== zgc:136930 (Uncharacterized protein isoform X1), Danio rerio ==

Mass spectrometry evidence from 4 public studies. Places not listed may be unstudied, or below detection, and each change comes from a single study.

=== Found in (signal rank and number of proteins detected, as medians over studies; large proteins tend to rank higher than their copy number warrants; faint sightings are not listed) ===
embryo [#330 of 7700 (1 study)]
larval trunk [#400 of 5700 (1 study)]
eye [#310 of 2700 (1 study)]
larva [#2900 of 6000 (1 study)]